**AMDHD2 – N-acetylglucosamine-6-phosphate deacetylase, Equus caballus**

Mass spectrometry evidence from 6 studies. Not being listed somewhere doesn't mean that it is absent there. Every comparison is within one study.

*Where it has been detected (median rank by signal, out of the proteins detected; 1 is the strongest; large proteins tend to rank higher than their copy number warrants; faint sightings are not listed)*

  endometrium | #930 of 2000 (1 study)
  myofibroblasts | #1400 of 3200 (1 study)
  common digital extensor tendon | #1500 of 3800 (1 study)
  superficial digital flexor tendon | #1800 of 4600 (1 study)
  left atrium | #1500 of 2800 (2 studies, 1300 to 1600)
  left ventricle | #1500 of 2700 (1 study)
  right atrium | #1600 of 3000 (1 study)
  deep digital flexor tendon | #1800 of 3900 (1 study)
  articular cartilage | #1600 of 3000 (1 study)